== Bordetella pertussis rdgC Recombination-associated protein RdgC ==

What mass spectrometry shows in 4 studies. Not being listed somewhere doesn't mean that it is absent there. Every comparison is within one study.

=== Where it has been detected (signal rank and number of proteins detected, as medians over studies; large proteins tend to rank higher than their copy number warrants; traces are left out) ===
- cultured cells [no. 1000 of 1500 (3 studies, 540 to 1300)]

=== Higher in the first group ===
- iron-depleted vs iron-replete medium, wild type [Bordetella pertussis Tohama I cultured in Steiner-Scholte medium]: quantified only in WT iron-depleted (n=4)
- iron-depleted vs iron-replete medium, hfq mutant [Bordetella pertussis Tohama I cultured in Steiner-Scholte medium]: quantified only in hfq mutant iron-depleted (n=4)